**Chlorocebus sabaeus SEL1L SEL1L adaptor subunit of ERAD E3 ubiquitin ligase**

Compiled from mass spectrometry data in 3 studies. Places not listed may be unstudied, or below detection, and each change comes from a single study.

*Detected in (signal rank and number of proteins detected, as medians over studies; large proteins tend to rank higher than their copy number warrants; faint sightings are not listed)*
- COS-7 cells; rank 2700 of 7900 (1 study)
- Vero E6 cells (Chlorocebus sabaeus with Severe acute respiratory syndrome coronavirus 2); rank 2900 of 5300 (2 studies, 1900 to 3900)
- Vero E6 cells; rank 3700 of 6100 (1 study)